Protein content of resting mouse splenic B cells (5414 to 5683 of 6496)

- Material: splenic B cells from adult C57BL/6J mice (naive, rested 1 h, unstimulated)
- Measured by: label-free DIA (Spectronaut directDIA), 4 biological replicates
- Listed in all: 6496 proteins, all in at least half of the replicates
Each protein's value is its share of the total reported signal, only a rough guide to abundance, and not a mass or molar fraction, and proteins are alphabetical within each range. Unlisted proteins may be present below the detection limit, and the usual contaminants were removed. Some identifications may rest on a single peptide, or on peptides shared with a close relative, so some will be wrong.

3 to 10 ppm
- Abcb6 ATP-binding cassette sub-family B member 6 [Q9DC29]
- Acsl6 Long-chain-fatty-acid--CoA ligase 6 [Q91WC3]
- Adnp2 Activity-dependent neuroprotector homeobox protein 2 [Q8CHC8]
- Aff4 AF4/FMR2 family member 4 [Q9ESC8]
- Afg2b ATPase family gene 2 protein homolog B [A0A7N9VSG0]
- Ahsa2 Activator of 90 kDa heat shock protein ATPase homolog 2 [Q8N9S3]
- Aldh3b3 Aldehyde dehydrogenase family 3 member B3 [J3QMK6]
- Als2 Alsin [Q920R0]
- Alyref2 Aly/REF export factor 2 [Q9JJW6]
- Ambra1 Activating molecule in BECN1-regulated autophagy protein 1 [A2AH22]
- Ankib1 Ankyrin repeat and IBR domain-containing protein 1 [Q6ZPS6]
- Ankrd54 Ankyrin repeat domain-containing protein 54 [Q91WK7]
- Antxr2 Anthrax toxin receptor 2 [Q6DFX2]
- Arap2 Arf-GAP with Rho-GAP domain, ANK repeat and PH domain-containing protein 2 [Q8BZ05]
- Arel1 Apoptosis-resistant E3 ubiquitin protein ligase 1 [Q8CHG5]
- Arhgap11a Rho GTPase-activating protein 11A [Q80Y19]
- Atxn1l Ataxin-1-like [P0C7T6]
- Bag4 BAG family molecular chaperone regulator 4 [Q8CI61]
- Basp1 Brain acid soluble protein 1 [Q91XV3]
- Bclaf3 BCLAF1 and THRAP3 family member 3 [A2AG58]
- Bet1 BET1 homolog [O35623]
- Bid BH3-interacting domain death agonist [P70444]
- Btd Biotinidase [Q8CIF4]
- Cacul1 CDK2-associated and cullin domain-containing protein 1 [Q8R0X2]
- Cald1 D3Z6Caldesmon 1 [D3Z6I7]
- Cbx7 Chromobox protein homolog 7 [Q8VDS3]
- Ccdc97 Coiled-coil domain-containing protein 97 [Q9DBT3]
- Cdc42se2 CDC42 small effector protein 2 [Q8BGH7]
- Cdpf1 Cysteine-rich DPF motif domain-containing protein 1 [Q8R3A2]
- Cenpp Centromere protein P [Q9CZ92]
- Cenpu Centromere protein U [Q8C4M7]
- Chchd1 Small ribosomal subunit protein mS37 [Q9CQA6]
- Chrne Acetylcholine receptor subunit epsilon [P20782]
- Chtf18 Chromosome transmission fidelity protein 18 homolog [Q8BIW9]
- Churc1 Protein Churchill [Q6DG52]
- Clns1a Methylosome subunit pICln [Q61189]
- Cmip C-Maf-inducing protein [Q9D486]
- Commd7 COMM domain-containing protein 7 [Q8BG94]
- Crlf2 Cytokine receptor-like factor 2 [Q8CII9]
- Crybg1 A0A0G2Crystallin beta-gamma domain containing 1 [A0A0G2JG52]
- Dclk2 Serine/threonine-protein kinase DCLK2 [Q6PGN3]
- Ddx43 D3Z6RNA helicase [D3Z6P9]
- Dennd11 DENN domain-containing protein 11 [Q3UHG7]
- Des Desmin [P31001]
- Dgat1 Diacylglycerol O-acyltransferase 1 [Q9Z2A7]
- Dhps Deoxyhypusine synthase [Q3TXU5]
- Dnajc16 DnaJ homolog subfamily C member 16 [Q80TN4]
- Drosha Ribonuclease 3 [Q5HZJ0]
- Dus2 tRNA-dihydrouridine(20) synthase [NAD(P)+]-like [Q9D7B1]
- Dusp12 Dual specificity protein phosphatase 12 [Q9D0T2]
- Dynlt1 Dynein light chain Tctex-type 1 [P51807]
- Edem3 ER degradation-enhancing alpha-mannosidase-like protein 3 [Q2HXL6]
- Eef1a2 Elongation factor 1-alpha 2 [P62631]
- Ell3 RNA polymerase II elongation factor ELL3 [Q80VR2]
- Elovl5 Very long chain fatty acid elongase 5 [Q8BHI7]
- Elp5 Elongator complex protein 5 [Q99L85]
- Enpp1 Ectonucleotide pyrophosphatase/phosphodiesterase family member 1 [P06802]
- Entpd6 Ectonucleoside triphosphate diphosphohydrolase 6 [Q3U0P5]
- Epm2aip1 EPM2A-interacting protein 1 [Q8VEH5]
- Epx Eosinophil peroxidase [P49290]
- Ercc6l DNA excision repair protein ERCC-6-like [Q8BHK9]
- Exoc6b Exocyst complex component 6B [A6H5Z3]
- Fam193b Protein FAM193B [Q3U2K0]
- Fars2 Phenylalanine--tRNA ligase, mitochondrial [Q99M01]
- Fbxl6 F-box/LRR-repeat protein 6 [Q9QXW0]
- Fbxo11 F-box only protein 11 [Q7TPD1]
- Fbxo6 F-box only protein 6 [Q9QZN4]
- Flywch1 FLYWCH-type zinc finger-containing protein 1 [Q8CI03]
- Fntb Protein farnesyltransferase subunit beta [Q8K2I1]
- Focad Focadhesin [A2AKG8]
- Foxj3 Forkhead box protein J3 [Q8BUR3]
- Ftsj1 tRNA (cytidine(32)/guanosine(34)-2'-O)-methyltransferase [Q8CBC7]
- Galns N-acetylgalactosamine-6-sulfatase [Q571E4]
- Galnt12 Polypeptide N-acetylgalactosaminyltransferase 12 [Q8BGT9]
- Glcci1 Glucocorticoid-induced transcript 1 protein [Q8K3I9]
- Golm1 Golgi membrane protein 1 [Q91XA2]
- Gp1ba Platelet glycoprotein Ib alpha chain [O35930]
- Gpbp1 Vasculin [Q6NXH3]
- Gpn3 GPN-loop GTPase 3 [Q9D3W4]
- Gtf2a2 Transcription initiation factor IIA subunit 2 [Q80ZM7]
- H2-Q8 H-2 class I histocompatibility antigen, Q8 alpha chain [P14430]
- Haus8 HAUS augmin-like complex subunit 8 [Q99L00]
- Hirip3 HIRA-interacting protein 3 [Q8BLH7]
- Hmgn1 Non-histone chromosomal protein HMG-14 [P18608]
- Hook1 Protein Hook homolog 1 [Q8BIL5]
- Hsd11b1 11-beta-hydroxysteroid dehydrogenase 1 [P50172]
- Iap IgE-binding protein [P03975]
- Ifit1 Antiviral innate immune response effector IFIT1 [Q64282]
- Ifrd2 Interferon-related developmental regulator 2 [Q9D8U0]
- Igf2bp3 Insulin-like growth factor 2 mRNA-binding protein 3 [Q9CPN8]
- Irak1 Interleukin-1 receptor-associated kinase 1 [Q62406]
- Itm2b Integral membrane protein 2B [O89051]
- Jarid2 Protein Jumonji [Q62315]
- Jmjd7 Bifunctional peptidase and (3S)-lysyl hydroxylase Jmjd7 [P0C872]
- Kat14 Cysteine-rich protein 2-binding protein [Q8CID0]
- Katnb1 Katanin p80 WD40 repeat-containing subunit B1 [Q8BG40]
- Kdm4b Lysine-specific demethylase 4B [Q91VY5]
- Kif1c Kinesin-like protein KIF1C [O35071]
- Kif4 Chromosome-associated kinesin KIF4 [P33174]
- Klf16 Krueppel-like factor 16 [P58334]
- Klf2 Krueppel-like factor 2 [Q60843]
- Kmt2e Inactive histone-lysine N-methyltransferase 2E [Q3UG20]
- Kmt5b Histone-lysine N-methyltransferase KMT5B [Q3U8K7]
- Lgals3 Galectin-3 [P16110]
- Lmbrd1 Lysosomal cobalamin transport escort protein LMBD1 [Q8K0B2]
- Lsm3 U6 snRNA-associated Sm-like protein LSm3 [P62311]
- Manba Beta-mannosidase [Q8K2I4]
- Map3k3 Mitogen-activated protein kinase kinase kinase 3 [Q61084]
- Map4k5 Mitogen-activated protein kinase kinase kinase kinase 5 [Q8BPM2]
- Med26 Mediator of RNA polymerase II transcription subunit 26 [Q7TN02]
- Med30 Mediator of RNA polymerase II transcription subunit 30 [Q9CQI9]
- Med6 Mediator of RNA polymerase II transcription subunit 6 [Q921D4]
- Med7 Mediator of RNA polymerase II transcription subunit 7 [Q9CZB6]
- Mettl18 Histidine protein methyltransferase 1 homolog [Q9CZ09]
- Mindy1 Ubiquitin carboxyl-terminal hydrolase MINDY-1 [Q76LS9]
- Mknk1 MAP kinase-interacting serine/threonine-protein kinase 1 [O08605]
- Mob1a MOB kinase activator 1A [Q921Y0]
- Mrpl52 Large ribosomal subunit protein mL52 [Q9D0Y8]
- Mrs2 Magnesium transporter MRS2 homolog, mitochondrial [Q5NCE8]
- mt-Nd3 NADH-ubiquinone oxidoreductase chain 3 [P03899]
- Mtres1 Mitochondrial transcription rescue factor 1 [Q9CQF4]
- Mus81 Structure-specific endonuclease subunit MUS81 [Q91ZJ0]
- Nab1 NGFI-A-binding protein 1 [Q61122]
- Nbeal2 Neurobeachin-like protein 2 [Q6ZQA0]
- Nccrp1 F-box only protein 50 [G3X9C2]
- Nck2 Cytoplasmic protein NCK2 [O55033]
- Ndrg1 Protein NDRG1 [Q62433]
- Ndst1 Bifunctional heparan sulfate N-deacetylase/N-sulfotransferase 1 [Q3UHN9]
- Nlrp4f NACHT, LRR and PYD domains-containing protein 4F [Q66X05]
- Nmnat1 Nicotinamide/nicotinic acid mononucleotide adenylyltransferase 1 [Q9EPA7]
- Nmnat3 Nicotinamide/nicotinic acid mononucleotide adenylyltransferase 3 [Q99JR6]
- Nudt4 Diphosphoinositol polyphosphate phosphohydrolase 2 [Q8R2U6]
- Optn Optineurin [Q8K3K8]
- P01804 Ig heavy chain V-III region HPC76
- P01878 Ig alpha chain C region
- P04940 Ig kappa chain V-VI region NQ2-17.4.1
- Padi2 Protein-arginine deiminase type-2 [Q08642]
- Panx1 Pannexin-1 [Q9JIP4]
- Paox Peroxisomal N(1)-acetyl-spermine/spermidine oxidase [Q8C0L6]
- Pcbp3 Poly(rC)-binding protein 3 [P57722]
- Pcdha12 Cadherin-related neural recepter 5 [Q91Y18]
- Pdf Peptide deformylase, mitochondrial [S4R2K0]
- Pdk2 [Pyruvate dehydrogenase (acetyl-transferring)] kinase isozyme 2, mitochondrial [Q9JK42]
- Pdrg1 p53 and DNA damage-regulated protein 1 [P59048]
- Pgghg Protein-glucosylgalactosylhydroxylysine glucosidase [Q8BP56]
- Phkb Phosphorylase b kinase regulatory subunit beta [Q7TSH2]
- Pitpnc1 Cytoplasmic phosphatidylinositol transfer protein 1 [Q8K4R4]
- Plaat3 Phospholipase A and acyltransferase 3 [Q8R3U1]
- Plxnb2 Plexin-B2 [B2RXS4]
- Pms1 Q8PMS1 homolog 1, mismatch repair system component [Q8K119]
- Ppt1 Palmitoyl-protein thioesterase 1 [O88531]
- Prkag2 5'-AMP-activated protein kinase subunit gamma-2 [Q91WG5]
- Proser1 Proline and serine-rich protein 1 [Q5PRE5]
- Psen1 Presenilin-1 [P49769]
- Ptar1 A0A494B9Protein prenyltransferase alpha subunit repeat containing 1 [A0A494B9V8]
- Ptpre Receptor-type tyrosine-protein phosphatase epsilon [P49446]
- Pyroxd1 Pyridine nucleotide-disulfide oxidoreductase domain-containing protein 1 [Q3TMV7]
- Q91V76 Ester hydrolase C11orf54 homolog
- Qpctl Glutaminyl-peptide cyclotransferase-like protein [Q8BH73]
- Rab27b Ras-related protein Rab-27B [Q99P58]
- Rab39a Ras-related protein Rab-39A [Q8BHD0]
- Rabac1 Prenylated Rab acceptor protein 1 [Q9Z0S9]
- Rabl3 Rab-like protein 3 [Q9D4V7]
- Rbks Ribokinase [Q8R1Q9]
- Rc3h1 Roquin-1 [Q4VGL6]
- Rcbtb2 RCC1 and BTB domain-containing protein 2 [Q99LJ7]
- Rest RE1-silencing transcription factor [Q8VIG1]
- Rnf170 E3 ubiquitin-protein ligase RNF170 [Q8CBG9]
- Rrad GTP-binding protein RAD [O88667]
- S100a16 Protein S100-A16 [Q9D708]
- S100pbp S100P-binding protein [Q9D5K4]
- Sap30 Histone deacetylase complex subunit SAP30 [O88574]
- Scai Protein SCAI [Q8C8N2]
- Scap Sterol regulatory element-binding protein cleavage-activating protein [Q6GQT6]
- Scaper B2S phase cyclin A-associated protein in the ER [B2RXS3]
- Sco2 Protein SCO2 homolog, mitochondrial [Q8VCL2]
- Scpep1 Retinoid-inducible serine carboxypeptidase [Q920A5]
- Serpinb6 Serpin B6 [Q60854]
- Sharpin Sharpin [Q91WA6]
- Shkbp1 SH3KBP1-binding protein 1 [Q6P7W2]
- Sil1 Nucleotide exchange factor SIL1 [Q9EPK6]
- Sinhcaf SIN3-HDAC complex-associated factor [Q8C8M1]
- Sirt5 NAD-dependent protein deacylase sirtuin-5, mitochondrial [Q8K2C6]
- Slamf7 SLAM family member 7 [Q8BHK6]
- Slbp Histone RNA hairpin-binding protein [P97440]
- Slc30a6 Zinc transporter 6 [Q8BJM5]
- Slc35a2 UDP-galactose translocator [Q9R0M8]
- Slc35b4 Nucleotide sugar transporter SLC35B4 [Q8CIA5]
- Slc35c1 GDP-fucose transporter 1 [Q8BLX4]
- Slx4ip Protein SLX4IP [Q9D7Y9]
- Sphk2 Sphingosine kinase 2 [Q9JIA7]
- Spib Transcription factor Spi-B [O35906]
- Spns1 Protein spinster homolog 1 [Q8R0G7]
- Srfbp1 Serum response factor-binding protein 1 [Q9CZ91]
- Supt7l STAGA complex 65 subunit gamma [Q9CZV5]
- Sys1 Protein SYS1 homolog [Q78S06]
- Szt2 KICSTOR complex protein SZT2 [A2A9C3]
- Taf1c TATA box-binding protein-associated factor RNA polymerase I subunit C [Q6PDZ2]
- Tasor2 Protein TASOR 2 [Q5DTT3]
- Tbc1d25 TBC1 domain family member 25 [A1A5B6]
- Tbc1d31 TBC1 domain family member 31 [Q6NXY1]
- Tbrg1 Transforming growth factor beta regulator 1 [Q3UB74]
- Tcf4 Transcription factor 4 [Q60722]
- Tfpt TCF3 fusion partner homolog [Q3U1J1]
- Timp3 Metalloproteinase inhibitor 3 [P39876]
- Tle4 Transducin-like enhancer protein 4 [Q62441]
- Tmbim6 Bax inhibitor 1 [Q9D2C7]
- Tmc6 Transmembrane channel-like protein 6 [Q7TN60]
- Tmed1 Transmembrane emp24 domain-containing protein 1 [Q3V009]
- Tmem120a Transmembrane protein 120A [Q8C1E7]
- Tmem175 Endosomal/lysosomal proton channel TMEM175 [Q9CXY1]
- Tmem222 Transmembrane protein 222 [Q8BVA2]
- Tmem68 DGAT1/2-independent enzyme synthesizing storage lipids [Q9D850]
- Tmem9b Transmembrane protein 9B [Q9JJR8]
- Tnip2 TNFAIP3-interacting protein 2 [Q99JG7]
- Top3a DNA topoisomerase 3-alpha [O70157]
- Tor2a Torsin-2A [Q8R1J9]
- Tpcn1 Two pore calcium channel protein 1 [Q9EQJ0]
- Traf3ip2 E3 ubiquitin ligase TRAF3IP2 [Q8N7N6]
- Tsr2 Pre-rRNA-processing protein TSR2 homolog [Q8C8T8]
- Ttn Titin [A2ASS6]
- Txndc15 Thioredoxin domain-containing protein 15 [Q6P6J9]
- Txnrd3 Thioredoxin reductase 3 [Q99MD6]
- Ubac1 Ubiquitin-associated domain-containing protein 1 [Q8VDI7]
- Ube2a Ubiquitin-conjugating enzyme E2 A [Q9Z255]
- Ube2d1 Ubiquitin-conjugating enzyme E2 D1 [P61080]
- Ube2e1 Ubiquitin-conjugating enzyme E2 E1 [P52482]
- Uqcc1 Ubiquinol-cytochrome c reductase complex assembly factor 1 [Q9CWU6]
- Usp11 Ubiquitin carboxyl-terminal hydrolase 11 [Q99K46]
- Usp12 Ubiquitin carboxyl-terminal hydrolase 12 [Q9D9M2]
- Usp22 Ubiquitin carboxyl-terminal hydrolase 22 [Q5DU02]
- Vps13b Intermembrane lipid transfer protein VPS13B [Q80TY5]
- Yipf5 Protein YIPF5 [Q9EQQ2]
- Yju2b Probable splicing factor YJU2B [Q9D516]
- Zbtb14 Zinc finger and BTB domain-containing protein 14 [Q08376]
- Zc3h8 Zinc finger CCCH domain-containing protein 8 [Q9JJ48]
- Zcchc4 rRNA N(6)-adenosine-methyltransferase ZCCHC4 [Q8BKW4]
- Zcchc9 Zinc finger CCHC domain-containing protein 9 [Q8R1J3]
- Zdhhc3 Palmitoyltransferase ZDHHC3 [Q8R173]
- Zfpl1 Zinc finger protein-like 1 [Q9DB43]
- Zhx1 Zinc fingers and homeoboxes protein 1 [P70121]
- Znf276 Zinc finger protein 276 [Q8CE64]
- Znf296 Zinc finger protein 296 [E9Q6W4]
- Znf48 Zinc finger protein 48 [Q3US17]
- Znf654 Zinc finger protein 654 [Q9DAU9]
- Znhit6 Box C/D snoRNA protein 1 [Q3UFB2]

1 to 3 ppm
- Adat2 tRNA-specific adenosine deaminase 2 [Q6P6J0]
- Arl6ip1 ADP-ribosylation factor-like protein 6-interacting protein 1 [Q9JKW0]
- Bcr Breakpoint cluster region protein [Q6PAJ1]
- Camsap1 Calmodulin-regulated spectrin-associated protein 1 [A2AHC3]
- Cep76 Centrosomal protein of 76 kDa [Q0VEJ0]
- Dalrd3 DALR anticodon-binding domain-containing protein 3 [Q6PJN8]
- DSCC1 Sister chromatid cohesion protein DCC1 [Q14AI0]
- Dynlrb1 Dynein light chain roadblock-type 1 [P62627]
- Eme2 Structure-specific endonuclease subunit EME2 [Q56A04]
- Fdx1 Adrenodoxin, mitochondrial [P46656]
- Gpsm1 G-protein-signaling modulator 1 [Q6IR34]
- Herc2 E3 ubiquitin-protein ligase HERC2 [Q4U2R1]
- Hmbox1 Homeobox-containing protein 1 [Q8BJA3]
- Kbtbd2 Kelch repeat and BTB domain-containing protein 2 [G3X9X1]
- Klhl6 Kelch-like protein 6 [Q6V595]
- Mrps18c Small ribosomal subunit protein bS18m [Q8R2L5]
- Pof1b Protein POF1B [Q8K4L4]
- Selenow Selenoprotein W [P63300]
- Tfcp2 Alpha-globin transcription factor CP2 [Q9ERA0]
- Tmcc3 Transmembrane and coiled-coil domain protein 3 [Q8R310]
- Trappc2 Trafficking protein particle complex subunit 2 [Q9CQP2]
- Trpc4ap Short transient receptor potential channel 4-associated protein [Q9JLV2]
- Zbtb38 F6Zinc finger and BTB domain containing 38 [F6Z595]
- Znf431/Zfp120 Zinc finger protein 431 [E9QAG8]